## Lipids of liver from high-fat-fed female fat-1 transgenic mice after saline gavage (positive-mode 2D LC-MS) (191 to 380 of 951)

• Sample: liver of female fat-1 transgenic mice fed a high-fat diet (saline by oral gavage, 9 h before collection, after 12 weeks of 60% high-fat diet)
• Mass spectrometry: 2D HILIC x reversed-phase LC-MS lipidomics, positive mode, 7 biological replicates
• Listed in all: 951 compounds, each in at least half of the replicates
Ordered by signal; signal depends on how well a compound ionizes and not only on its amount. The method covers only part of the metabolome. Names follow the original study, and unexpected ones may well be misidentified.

| rank | metabolite |
| --- | --- |
| 191 | PC 39:5 |
| 192 | PC 35:2;COOH |
| 193 | TG 16:0_16:0_18:0 |
| 194 | PC 16:0_8:1COOH |
| 195 | SM 37:1;O2 |
| 196 | PC 37:2 |
| 197 | TG 16:0_18:2_18:4 |
| 198 | SM 16:1;O2/16:0 |
| 199 | PC 37:3 |
| 200 | PC 36:0 |
| 201 | SM 40:0;O2 |
| 202 | PC 31:0 |
| 203 | TG 15:0_16:0_18:1 |
| 204 | TG 15:0_16:1_18:2 |
| 205 | TG 15:0_18:2_18:3 |
| 206 | SPB 18:1;O2 |
| 207 | TG 18:0_28:6;COOH |
| 208 | PC 17:0_16:0 |
| 209 | DG 16:1_22:6 |
| 210 | TG 18:2_22:6_22:6 |
| 211 | PC O-16:1_16:0 |
| 212 | SM 34:1;O3 |
| 213 | PG 16:0_18:1 |
| 214 | TG 10:0_16:0_18:2 |
| 215 | PC O-34:0 |
| 216 | PA O-36:6 |
| 217 | PC 18:0_8:1;COOH |
| 218 | TG 18:1_18:2_22:4 |
| 219 | PC 34:2;COOH |
| 220 | PE 16:0_7:1COOH |
| 221 | DG 18:1_20:1 |
| 222 | PE P-18:0_22:5 |
| 223 | TG 18:1_22:5_22:6 |
| 224 | TG 15:0_18:2_22:6 |
| 225 | Cer 18:2;O2/22:0 |
| 226 | PC 18:0_20:1 |
| 227 | DG 16:0_16:1 |
| 228 | PC 16:0_6:1CHO |
| 229 | Cer 20:1;O2/18:0 |
| 230 | PS 18:0_22:4 |
| 231 | PC O-18:1_20:4 |
| 232 | DG 18:1_24:6 |
| 233 | TG 18:0_18:1_20:5 |
| 234 | CL 34:3_36:4 |
| 235 | SM 18:1;O2/26:3 |
| 236 | PE P-18:0_22:4 |
| 237 | PC 5:0;COOH_20:1 |
| 238 | SM 18:0;O2/24:1;O |
| 239 | PE 16:0_20:5 |
| 240 | PC 42:10 |
| 241 | PE 20:3_18:0 |
| 242 | TG 18:1_18:1_24:5 |
| 243 | TG 16:1_22:6_22:6 |
| 244 | PC 16:0_18:2CHO |
| 245 | TG 8:0_16:0_16:1 |
| 246 | TG 17:1_18:1_22:6 |
| 247 | CAR 18:2 |
| 248 | TG 10:0_16:0_18:1 |
| 249 | NAE 16:3 |
| 250 | DG P-21:4 |
| 251 | TG O-18:0_16:0_18:1 |
| 252 | PC 18:0_20:4;COOH |
| 253 | PE 20:1_22:6 |
| 254 | PC O-16:0_18:2 |
| 255 | PC O-40:6 |
| 256 | SM 38:2;O2 |
| 257 | PC 18:0_18:2;CHO |
| 258 | PI 18:1_18:1 |
| 259 | SM 18:1;O2/25:1 |
| 260 | PC 16:0_20:3CHO |
| 261 | PI 22:6_18:0 |
| 262 | PC 15:0_19:0;COOH |
| 263 | TG 18:1_18:1_24:6 |
| 264 | PS 18:0_20:5 |
| 265 | PC 34:1;CHO |
| 266 | PC 41:6 |
| 267 | HexCer 18:1;O2/23:0 |
| 268 | PC 18:0_18:3 |
| 269 | SPB 14:0;O2 |
| 270 | PG 22:6_22:6 |
| 271 | PE O-38:6 |
| 272 | MG O-18:4 |
| 273 | TG 8:0_16:0_18:2 |
| 274 | TG 18:1_22:4_22:6 |
| 275 | TG 17:0_18:1_22:6 |
| 276 | DG 14:0_18:2 |
| 277 | PC 38:3;COOH |
| 278 | TG 18:0_18:0_18:0 |
| 279 | TG 17:1_18:2_22:6 |
| 280 | TG O-18:1_16:0_18:1 |
| 281 | TG 18:2_18:2_18:3 |
| 282 | PE 4:0CHO_16:0 |
| 283 | DG 18:2_20:5 |
| 284 | PE 16:0_22:6 |
| 285 | PE 22:4_18:0 |
| 286 | PC 16:0_22:5COOH |
| 287 | PC 42:9 |
| 288 | NAE 19:3 |
| 289 | DG 18:1_18:1 |
| 290 | PC 5:0;CHO_16:0 |
| 291 | Cer 17:1;O2/24:1 |
| 292 | SM 42:0;O3 |
| 293 | DG 18:1_22:6 |
| 294 | PC 16:0_17:0 |
| 295 | CL 34:3_36:3 |
| 296 | TG O-18:0_18:1_18:1 |
| 297 | PE P-16:0_18:1 |
| 298 | PE 16:0_6:1CHO |
| 299 | DG 17:1_18:1 |
| 300 | LPE 22:4 |
| 301 | PC 35:3 |
| 302 | TG 8:0_16:1_18:2 |
| 303 | PC 18:1_20:4 |
| 304 | PC 4:0_19:1;CHO |
| 305 | HexCer 18:1;O2/18:0 |
| 306 | DG 18:1_24:5 |
| 307 | Cer 18:0;O2/24:1 |
| 308 | SM 18:1;O2/26:4 |
| 309 | LPE 18:0 |
| 310 | TG O-20:0_16:0_18:1 |
| 311 | PC 16:0_20:3COOH |
| 312 | PE 22:4_18:1 |
| 313 | CL 36:4_38:4 |
| 314 | DG 16:0_18:0 |
| 315 | Cer 18:2;O/24:0 |
| 316 | PC 36:3;COOH |
| 317 | SM 40:0;O3 |
| 318 | TG 14:0_16:0_18:0 |
| 319 | PC 40:9 |
| 320 | PC 16:1_22:4COOH |
| 321 | TG 18:1_18:1_24:4 |
| 322 | PC 22:0;CHO |
| 323 | DG O-43:13 |
| 324 | CAR 14:1 |
| 325 | DG 20:4_22:6 |
| 326 | TG 16:0_18:0_18:1 |
| 327 | PC 42:6 |
| 328 | HexCer 18:1;O2/20:0 |
| 329 | CAR 16:1 |
| 330 | Cer 18:0;O2/16:0 |
| 331 | PC 42:11 |
| 332 | PS 17:0_18:1 |
| 333 | TG O-57:11 |
| 334 | PC 3:0_19:0;COOH |
| 335 | PC 18:3_22:6 |
| 336 | PG 18:1_22:6 |
| 337 | PE 20:2_22:6 |
| 338 | PC O-41:12 |
| 339 | PC 16:1_18:3 |
| 340 | TG 16:0_18:2_18:2;O2 |
| 341 | CAR 23:3 |
| 342 | TG 18:1_18:1_18:3;O |
| 343 | PC 18:0_20:3COOH |
| 344 | PC 42:8 |
| 345 | LPC 22:6 |
| 346 | SM 34:0;O3 |
| 347 | TG O-16:0_16:0_18:1 |
| 348 | DG O-19:1 |
| 349 | PE 22:4_16:0 |
| 350 | HexCer 18:0;O2/26:2;O |
| 351 | TG 14:0_16:0_16:0 |
| 352 | PFAA 18:1 |
| 353 | PC O-16:0_20:4 |
| 354 | TG 8:0_16:0_18:1 |
| 355 | DG 18:0_18:0 |
| 356 | Cer 36:4;O2 |
| 357 | PC 14:1_19:0;COOH |
| 358 | PC O-16:1_22:6 |
| 359 | PC 36:1;COOH |
| 360 | TG 49:6;COOH |
| 361 | PG O-28:0_16:0 |
| 362 | DG 20:4_18:0 |
| 363 | TG 16:0_18:1_18:2;O2 |
| 364 | DG 16:1_20:5 |
| 365 | PE O-29:1_18:2 |
| 366 | DG O-23:5 |
| 367 | PE P-44:3 |
| 368 | PC 16:0_18:0CHO |
| 369 | PC 18:0_20:4CHO |
| 370 | PC 20:5_16:0 |
| 371 | PI 20:3_18:0 |
| 372 | PE P-16:0_20:5 |
| 373 | DG 16:1_18:3 |
| 374 | PC O-39:9 |
| 375 | PC O-43:12 |
| 376 | PE P-48:15 |
| 377 | PE 18:0_8:1COOH |
| 378 | PE 24:6_18:0 |
| 379 | PC 19:1_22:6 |
| 380 | PE 20:3COOH_18:0 |